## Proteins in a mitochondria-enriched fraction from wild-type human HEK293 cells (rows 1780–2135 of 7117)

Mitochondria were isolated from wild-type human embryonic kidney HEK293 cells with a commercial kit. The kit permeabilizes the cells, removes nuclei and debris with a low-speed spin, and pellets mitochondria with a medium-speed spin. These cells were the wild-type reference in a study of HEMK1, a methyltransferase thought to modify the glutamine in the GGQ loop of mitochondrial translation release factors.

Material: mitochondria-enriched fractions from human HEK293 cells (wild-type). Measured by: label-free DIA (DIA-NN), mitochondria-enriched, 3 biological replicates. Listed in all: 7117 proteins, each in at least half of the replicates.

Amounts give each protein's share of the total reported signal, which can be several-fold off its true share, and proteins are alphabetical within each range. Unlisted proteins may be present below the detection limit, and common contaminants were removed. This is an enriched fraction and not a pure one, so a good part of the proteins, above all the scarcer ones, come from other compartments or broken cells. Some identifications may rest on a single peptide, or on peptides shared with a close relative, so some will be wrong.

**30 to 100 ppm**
ABAT [P80404]; usual location: mitochondrion
ABCC4 [O15439]; usual location: basolateral cell membrane and apical cell membrane
ABCF2 [Q9UG63]
ABHD17A [Q96GS6]; usual location: cell membrane and endosome membrane
ACOX3 [O15254]; usual location: peroxisome
ACP1 [P24666]; usual location: cytoplasm
ACTN1 [P12814]; usual location: cytoplasm and cytoskeleton
ADAM9 [Q13443]; usual location: cell membrane and secreted
ADGRE5 [P48960]; usual location: cell membrane and secreted
AFDN [P55196]; usual location: cell junction and adherens junction
AGPAT4 [Q9NRZ5]; usual location: endoplasmic reticulum
ALG9 [Q9H6U8]; usual location: endoplasmic reticulum
AMACR [Q9UHK6]; usual location: peroxisome and mitochondrion
ANO10 [Q9NW15]; usual location: cell membrane
ANP32A [P39687]; usual location: nucleus and cytoplasm
AP2B1 [P63010]; usual location: cell membrane and membrane
ARHGDIA [P52565]; usual location: cytoplasm
ARPC1A [Q92747]; usual location: cytoplasm and cytoskeleton
ARPC5 [O15511]; usual location: cytoplasm and cytoskeleton
ASCC2 [Q9H1I8]; usual location: nucleus
ATF6B [Q99941]; usual location: endoplasmic reticulum and nucleus
ATP11C [Q8NB49]; usual location: cell membrane and endoplasmic reticulum
ATP6V1A [P38606]; usual location: cytoplasm and cytosol
ATP6V1H [Q9UI12]; usual location: cytoplasmic vesicle and clathrin-coated vesicle membrane
ATP8A1 [Q9Y2Q0]; usual location: cytoplasmic vesicle and secretory vesicle
ATPAF1 [Q5TC12]; usual location: mitochondrion
ATPSCKMT [Q6P4H8]; usual location: mitochondrion
BAG3 [O95817]; usual location: nucleus and cytoplasm
BLMH [Q13867]; usual location: cytoplasm and cytoplasmic granule
BLOC1S1 [P78537]; usual location: mitochondrion and cytoplasm
BOLA2 [Q9H3K6]; usual location: cytoplasm and nucleus
BORCS6 [Q96GS4]; usual location: lysosome
BPHL [Q86WA6]; usual location: mitochondrion
BPTF [Q12830]; usual location: cytoplasm and nucleus
BRD2 [P25440]; usual location: nucleus and chromosome
BRD3 [Q15059]; usual location: nucleus and chromosome
BRD4 [O60885]; usual location: nucleus and chromosome
BZW1 [Q7L1Q6]
C11orf98 [E9PRG8]
C1orf159 [Q96HA4]; usual location: membrane
CAND2 [O75155]; usual location: nucleus
CAPRIN1 [Q14444]; usual location: cytoplasm and cytoplasmic ribonucleoprotein granule
CARHSP1 [Q9Y2V2]; usual location: cytoplasm and p-body
CBR3 [O75828]; usual location: cytoplasm
CBX5 [P45973]; usual location: nucleus and chromosome
CCT5 [P48643]; usual location: cytoplasm and cytoskeleton
CD55 [P08174]; usual location: cell membrane and secreted
CD58 [P19256]; usual location: cell membrane
CDC37 [Q16543]; usual location: cytoplasm
CDK9 [P50750]; usual location: nucleus and cytoplasm
CDKAL1 [Q5VV42]; usual location: endoplasmic reticulum
CEP131 [Q9UPN4]; usual location: cytoplasm and cytoskeleton
CHMP2B [Q9UQN3]; usual location: cytoplasm and cytosol
CHPF2 [Q9P2E5]; usual location: Golgi
CLCN3 [P51790]; usual location: early endosome membrane and late endosome membrane
CLTA [P09496]; usual location: cytoplasmic vesicle membrane and membrane
CMTM6 [Q9NX76]; usual location: cell membrane and early endosome membrane
CNOT1 [A5YKK6]; usual location: cytoplasm and p-body
CRLS1 [Q9UJA2]; usual location: mitochondrion
CROCC [Q5TZA2]; usual location: cytoplasm and cytoskeleton
CSDE1 [O75534]; usual location: cytoplasm and stress granule
CSRP2 [Q16527]; usual location: nucleus
CSTF2 [P33240]; usual location: nucleus
CTR9 [Q6PD62]; usual location: nucleus
CYBA [P13498]; usual location: cell membrane
CYBRD1 [Q53TN4]; usual location: cell membrane and apical cell membrane
CYSTM1 [Q9H1C7]; usual location: membrane
DAG1 [Q14118]; usual location: secreted and extracellular space
DCTN5 [Q9BTE1]; usual location: cytoplasm and cytoskeleton
DDX19A [Q9NUU7]; usual location: cytoplasm and nucleus
DDX50 [Q9BQ39]; usual location: nucleus and nucleolus
DDX54 [Q8TDD1]; usual location: nucleus and nucleolus
DIPK2A [Q8NDZ4]; usual location: cytoplasmic vesicle and copi-coated vesicle
DKC1 [O60832]; usual location: nucleus and nucleolus
DNAJB6 [O75190]; usual location: cytoplasm and perinuclear region
DOCK7 [Q96N67]; usual location: cell projection and axon
DTYMK [P23919]
DYNC1I2 [Q13409]; usual location: cytoplasm and cytoskeleton
DYNLL1 [P63167]; usual location: cytoplasm and cytoskeleton
EDC4 [Q6P2E9]; usual location: cytoplasm and p-body
EEF1A1 [P68104]; usual location: cytoplasm and nucleus
EHD4 [Q9H223]; usual location: early endosome membrane and recycling endosome membrane
EIF3A [Q14152]; usual location: cytoplasm
EIF3D [O15371]; usual location: cytoplasm
EIF3E [P60228]; usual location: cytoplasm and nucleus
EIF3F [O00303]; usual location: cytoplasm
EIF3G [O75821]; usual location: cytoplasm and nucleus
EIF3H [O15372]; usual location: cytoplasm
EIF3I [Q13347]; usual location: cytoplasm
EIF3J [O75822]; usual location: cytoplasm
EIF3M [Q7L2H7]; usual location: cytoplasm
EIF4B [P23588]
EIF5A [P63241]; usual location: cytoplasm and nucleus
EIF5B [O60841]; usual location: cytoplasm
ELOB [Q15370]; usual location: nucleus
ELOVL1 [Q9BW60]; usual location: endoplasmic reticulum
ELOVL5 [Q9NYP7]; usual location: endoplasmic reticulum and cell projection
EMC3 [Q9P0I2]; usual location: endoplasmic reticulum
ENDOD1 [O94919]; usual location: secreted
ENPEP [Q07075]; usual location: cell membrane
ERBIN [Q96RT1]; usual location: cell junction and hemidesmosome
EXOG [Q9Y2C4]; usual location: mitochondrion
EXOSC8 [Q96B26]; usual location: cytoplasm and nucleus
EXOSC9 [Q06265]; usual location: cytoplasm and nucleus
EXTL3 [O43909]; usual location: endoplasmic reticulum and Golgi
FAAH [O00519]; usual location: endomembrane system and cytoplasm
FADS2 [O95864]; usual location: endoplasmic reticulum
FAHD1 [Q6P587]; usual location: mitochondrion and cytoplasm
FAM20B [O75063]; usual location: Golgi
FAM3A [P98173]; usual location: secreted
FAR2 [Q96K12]; usual location: peroxisome
FASTKD2 [Q9NYY8]; usual location: mitochondrion
FMC1 [Q96HJ9]; usual location: mitochondrion
FUCA2 [Q9BTY2]; usual location: secreted
FURIN [P09958]; usual location: Golgi and cell membrane
FXN [Q16595]; usual location: mitochondrion and cytoplasm
FXR2 [P51116]; usual location: cytoplasm and cytoplasmic ribonucleoprotein granule
G6PD [P11413]; usual location: cytoplasm and cytosol
GALNT12 [Q8IXK2]; usual location: Golgi
GCAT [O75600]; usual location: mitochondrion and nucleus
GCSH [P23434]; usual location: mitochondrion
GDPD1 [Q8N9F7]; usual location: cytoplasm and membrane
GFM2 [Q969S9]; usual location: mitochondrion
GGT3P [A6NGU5]; usual location: membrane
GHDC [Q8N2G8]; usual location: endoplasmic reticulum and nucleus
GIPC1 [O14908]; usual location: cytoplasm and membrane
GLB1L2 [Q8IW92]; usual location: secreted
GLE1 [Q53GS7]; usual location: nucleus and cytoplasm
GLRX3 [O76003]; usual location: cytoplasm and cytosol
GNAQ [P50148]; usual location: cell membrane and Golgi
GNL3 [Q9BVP2]; usual location: nucleus and nucleolus
GOLM2 [Q6P4E1]; usual location: membrane
GP1BB [P13224]; usual location: membrane
GPD1L [Q8N335]; usual location: cytoplasm
GPT [P24298]; usual location: cytoplasm
GPX1 [P07203]; usual location: cytoplasm and mitochondrion
GRAMD1A [Q96CP6]; usual location: endoplasmic reticulum and cell membrane
GUK1 [Q16774]; usual location: photoreceptor inner segment and cytoplasm
H4C7 [Q99525]; usual location: nucleus and chromosome
HACD2 [Q6Y1H2]; usual location: endoplasmic reticulum
HDGF [P51858]; usual location: nucleus and cytoplasm
HEBP1 [Q9NRV9]; usual location: cytoplasm
HLTF [Q14527]; usual location: cytoplasm and nucleus
HNRNPH1 [P31943]; usual location: nucleus and nucleoplasm
HPCAL1 [P37235]; usual location: membrane
HSPA13 [P48723]; usual location: microsome and endoplasmic reticulum
HSPH1 [Q92598]; usual location: cytoplasm
IFI27L2 [Q9H2X8]; usual location: mitochondrion
IGSF8 [Q969P0]; usual location: cell membrane
IMMP2L [Q96T52]; usual location: mitochondrion
ISOC1 [Q96CN7]
ITGA6 [P23229]; usual location: cell membrane
KCTD5 [Q9NXV2]; usual location: cytoplasm and cytosol
KDM2A [Q9Y2K7]; usual location: nucleus and nucleoplasm
KIF14 [Q15058]; usual location: nucleus and cytoplasm
KIF2A [O00139]; usual location: cytoplasm and cytoskeleton
KIF2C [Q99661]; usual location: cytoplasm and cytoskeleton
KIF5B [P33176]; usual location: cytoplasm and cytoskeleton
KYAT3 [Q6YP21]
LANCL1 [O43813]; usual location: cytoplasm and cell membrane
LDAH [Q9H6V9]; usual location: lipid droplet and endoplasmic reticulum
LMBRD1 [Q9NUN5]; usual location: endoplasmic reticulum and lysosome
LMF1 [Q96S06]; usual location: endoplasmic reticulum
LMO7 [Q8WWI1]
LRRC57 [Q8N9N7]; usual location: membrane
LUC7L [Q9NQ29]
LUC7L3 [O95232]; usual location: nucleus
LYN [P07948]; usual location: cell membrane and nucleus
MARCHF5 [Q9NX47]; usual location: mitochondrion and endoplasmic reticulum
MARCHF6 [O60337]; usual location: endoplasmic reticulum
MARCKS [P29966]; usual location: cell membrane and cytoplasm
MAX [P61244]; usual location: nucleus and cell projection
MFAP1 [P55081]; usual location: nucleus
MFGE8 [Q08431]; usual location: membrane and secreted
MLF2 [Q15773]; usual location: cytoplasm and nucleus
MOB1B [Q7L9L4]; usual location: cytoplasm and nucleus
MOV10 [Q9HCE1]; usual location: cytoplasm and p-body
MOXD1 [Q6UVY6]; usual location: endoplasmic reticulum
MPC2 [O95563]; usual location: mitochondrion
MPP7 [Q5T2T1]; usual location: membrane and lateral cell membrane
MRC2 [Q9UBG0]; usual location: membrane
MRM3 [Q9HC36]; usual location: mitochondrion
MRPL17 [Q9NRX2]; usual location: mitochondrion
MRPL52 [Q86TS9]; usual location: mitochondrion
MRPS17 [Q9Y2R5]; usual location: mitochondrion
MRPS25 [P82663]; usual location: mitochondrion
MRPS34 [P82930]; usual location: mitochondrion
MSH2 [P43246]; usual location: nucleus and chromosome
MSH6 [P52701]; usual location: nucleus and chromosome
MT-ND4 [P03905]; usual location: mitochondrion
MTREX [P42285]; usual location: nucleus and nucleoplasm
MUL1 [Q969V5]; usual location: mitochondrion and peroxisome
MYO5B [Q9ULV0]; usual location: cytoplasm
NAA40 [Q86UY6]; usual location: cytoplasm and nucleus
NAALAD2 [Q9Y3Q0]; usual location: cell membrane
NCBP2 [P52298]; usual location: nucleus and cytoplasm
NCEH1 [Q6PIU2]; usual location: cell membrane and microsome
NDRG3 [Q9UGV2]
NEDD8 [Q15843]; usual location: nucleus
NEXN [Q0ZGT2]; usual location: cytoplasm and cytoskeleton
NFS1 [Q9Y697]; usual location: mitochondrion and cytoplasm
NGDN [Q8NEJ9]; usual location: nucleus and nucleolus
NHERF2 [Q15599]; usual location: endomembrane system and nucleus
NIPBL [Q6KC79]; usual location: nucleus and chromosome
NLN [Q9BYT8]; usual location: mitochondrion and cytoplasm
NMD3 [Q96D46]; usual location: cytoplasm and nucleus
NMT1 [P30419]; usual location: cytoplasm and cytosol
NOC3L [Q8WTT2]; usual location: nucleus and nucleolus
NOL10 [Q9BSC4]; usual location: nucleus and nucleolus
NOL6 [Q9H6R4]; usual location: nucleus and nucleolus
NOTCH2 [Q04721]; usual location: cell membrane and nucleus
NUP43 [Q8NFH3]; usual location: chromosome and centromere
OAS3 [Q9Y6K5]; usual location: cytoplasm and nucleus
OSBP [P22059]; usual location: cytoplasm and cytosol
P3H4 [Q92791]; usual location: endoplasmic reticulum
PAK1 [Q13153]; usual location: cytoplasm and cell junction
PARS2 [Q7L3T8]; usual location: mitochondrion
PCCA [P05165]; usual location: mitochondrion
PCYT1A [P49585]; usual location: cytoplasm and cytosol
PDCD10 [Q9BUL8]; usual location: cytoplasm and Golgi
PDCD6IP [Q8WUM4]; usual location: cytoplasm and cytosol
PEF1 [Q9UBV8]; usual location: cytoplasm and endoplasmic reticulum
PELO [Q9BRX2]; usual location: cytoplasm
PELP1 [Q8IZL8]; usual location: nucleus and nucleolus
PES1 [O00541]; usual location: nucleus and nucleolus
PEX10 [O60683]; usual location: peroxisome
PEX6 [Q13608]; usual location: cytoplasm and cytosol
PIEZO1 [Q92508]; usual location: endoplasmic reticulum and cell membrane
PIK3C2A [O00443]; usual location: cell membrane and cytoplasmic vesicle
PITPNB [P48739]; usual location: Golgi and endoplasmic reticulum
PLBD2 [Q8NHP8]; usual location: lysosome
PLEC [Q15149]; usual location: cytoplasm and cytoskeleton
PLEKHA7 [Q6IQ23]; usual location: cell junction and adherens junction
PNKD [Q8N490]; usual location: cell membrane and mitochondrion
PNKP [Q96T60]; usual location: nucleus and chromosome
PNPO [Q9NVS9]
POLG2 [Q9UHN1]; usual location: mitochondrion
PPIC [P45877]; usual location: cytoplasm
PPOX [P50336]; usual location: mitochondrion
PPP1CB [P62140]; usual location: cytoplasm and nucleus
PPP1R12A [O14974]; usual location: cytoplasm and cytoskeleton
PPT1 [P50897]; usual location: lysosome and secreted
PRKACA [P17612]; usual location: cytoplasm and cell membrane
PRKAG1 [P54619]
PRKAR2A [P13861]; usual location: cytoplasm and cell membrane
PRPF3 [O43395]; usual location: nucleus
PRPF38A [Q8NAV1]; usual location: nucleus
PSEN1 [P49768]; usual location: endoplasmic reticulum and Golgi
PSMA4 [P25789]; usual location: cytoplasm and nucleus
PSMA6 [P60900]; usual location: cytoplasm and nucleus
PSMB7 [Q99436]; usual location: cytoplasm and nucleus
PSMC2 [P35998]; usual location: cytoplasm
PTDSS1 [P48651]; usual location: endoplasmic reticulum
PTGES3 [Q15185]; usual location: cytoplasm
PTPN9 [P43378]; usual location: cytoplasm
PTPRF [P10586]; usual location: membrane
PTPRJ [Q12913]; usual location: cell membrane and cell projection
PUF60 [Q9UHX1]; usual location: nucleus
PVR [P15151]; usual location: cell membrane and secreted
QDPR [P09417]
QKI [Q96PU8]; usual location: nucleus and cytoplasm
QRSL1 [Q9H0R6]; usual location: mitochondrion
RAB12 [Q6IQ22]; usual location: recycling endosome membrane and lysosome
RAB24 [Q969Q5]; usual location: cytoplasm and cytosol
RABAC1 [Q9UI14]; usual location: cell membrane and cytoplasm
RACGAP1 [Q9H0H5]; usual location: nucleus and cytoplasm
RBBP4 [Q09028]; usual location: nucleus and chromosome
RBFA [Q8N0V3]; usual location: mitochondrion
RBM12B [Q8IXT5]
RCC1L [Q96I51]; usual location: mitochondrion
REEP2 [Q9BRK0]; usual location: membrane
RETREG3 [Q86VR2]; usual location: endoplasmic reticulum
RFC1 [P35251]; usual location: nucleus
RGPD3 [A6NKT7]
RHBDD3 [Q9Y3P4]; usual location: membrane
RNF167 [Q9H6Y7]; usual location: lysosome and endosome membrane
RPL37A [P61513]; usual location: cytoplasm
RPL7L1 [Q6DKI1]
RPS15A [P62244]; usual location: cytoplasm and nucleus
RRAGA [Q7L523]; usual location: cytoplasm and nucleus
RRAGC [Q9HB90]; usual location: cytoplasm and nucleus
RRP15 [Q9Y3B9]
RTRAF [Q9Y224]; usual location: nucleus and cytoplasm
RUSF1 [Q96GQ5]; usual location: membrane
SAFB2 [Q14151]; usual location: cytoplasm and nucleus
SARS1 [P49591]; usual location: cytoplasm and nucleus
SARS2 [Q9NP81]; usual location: mitochondrion
SART1 [O43290]; usual location: nucleus
SCFD2 [Q8WU76]
SCP2 [P22307]; usual location: peroxisome and cytoplasm
SEC16A [O15027]; usual location: endoplasmic reticulum and Golgi
SEC24B [O95487]; usual location: cytoplasmic vesicle and copii-coated vesicle membrane
SFXN5 [Q8TD22]; usual location: mitochondrion
SIRT3 [Q9NTG7]; usual location: mitochondrion
SLC19A1 [P41440]; usual location: cell membrane and apical cell membrane
SLC25A33 [Q9BSK2]; usual location: mitochondrion
SLC25A40 [Q8TBP6]; usual location: mitochondrion
SLC27A2 [O14975]; usual location: endoplasmic reticulum and peroxisome
SLC2A3 [P11169]; usual location: cell membrane and perikaryon
SLC35E1 [Q96K37]; usual location: membrane
SLC39A11 [Q8N1S5]; usual location: cell membrane and nucleus
SMAD9 [O15198]; usual location: cytoplasm and nucleus
SMARCE1 [Q969G3]; usual location: nucleus
SMC2 [O95347]; usual location: nucleus and cytoplasm
SMURF1 [Q9HCE7]; usual location: cytoplasm and cell membrane
SNAPIN [O95295]; usual location: membrane and cytoplasm
SNU13 [P55769]; usual location: nucleus and nucleolus
SOAT1 [P35610]; usual location: endoplasmic reticulum
SORT1 [Q99523]; usual location: Golgi and endosome membrane
SPG21 [Q9NZD8]; usual location: cytoplasm and cytosol
SPHKAP [Q2M3C7]; usual location: cytoplasm
SPPL2B [Q8TCT7]; usual location: cell membrane and Golgi
SRM [P19623]
SUGP2 [Q8IX01]; usual location: nucleus
SUN2 [Q9UH99]; usual location: nucleus and endosome membrane
TAP1 [Q03518]; usual location: endoplasmic reticulum
TAPT1 [Q6NXT6]; usual location: cytoplasm and cytoskeleton
TARDBP [Q13148]; usual location: nucleus and cytoplasm
TCF25 [Q9BQ70]; usual location: nucleus and cytoplasm
THOC6 [Q86W42]; usual location: nucleus
TIMM8B [Q9Y5J9]; usual location: mitochondrion
TLN1 [Q9Y490]; usual location: cell projection and ruffle membrane
TMED7 [Q9Y3B3]; usual location: endoplasmic reticulum and Golgi
TMEM129 [A0AVI4]; usual location: endoplasmic reticulum
TMEM135 [Q86UB9]; usual location: mitochondrion and peroxisome
TMEM209 [Q96SK2]; usual location: membrane and nucleus
TOR1B [O14657]; usual location: endoplasmic reticulum and nucleus
TOR3A [Q9H497]; usual location: cytoplasm and endoplasmic reticulum
TRA2B [P62995]; usual location: nucleus
TRAM1 [Q15629]; usual location: endoplasmic reticulum
TRIM4 [Q9C037]; usual location: cytoplasm
TRIO [O75962]; usual location: cytoplasm and cell projection
TTC31 [Q49AM3]
TTC7B [Q86TV6]; usual location: cytoplasm and cytosol
TTYH3 [Q9C0H2]; usual location: cell membrane
TUBB3 [Q13509]; usual location: cytoplasm and cytoskeleton
U2AF1 [Q01081]; usual location: nucleus
UBIAD1 [Q9Y5Z9]; usual location: endoplasmic reticulum and Golgi
UBXN1 [Q04323]; usual location: cytoplasm
UNC45A [Q9H3U1]; usual location: cytoplasm and perinuclear region
USP10 [Q14694]; usual location: cytoplasm and nucleus
USP5 [P45974]; usual location: cytoplasm and stress granule
VCL [P18206]; usual location: cell membrane and cell junction
VPS13A [Q96RL7]; usual location: mitochondrion and endoplasmic reticulum
VTI1B [Q9UEU0]; usual location: early endosome membrane and late endosome membrane
WBP11 [Q9Y2W2]; usual location: nucleus and cytoplasm
WDR3 [Q9UNX4]; usual location: nucleus and nucleolus
WDR36 [Q8NI36]; usual location: nucleus and nucleolus
WDR70 [Q9NW82]
XPC [Q01831]; usual location: nucleus and chromosome
XPNPEP3 [Q9NQH7]; usual location: mitochondrion and cytoplasm
XPO1 [O14980]; usual location: cytoplasm and nucleus
YBX3 [P16989]; usual location: cytoplasm and nucleus
ZDHHC17 [Q8IUH5]; usual location: Golgi and cytoplasmic vesicle membrane
ZFYVE1 [Q9HBF4]; usual location: Golgi and endoplasmic reticulum
ZNF622 [Q969S3]; usual location: cytoplasm and nucleus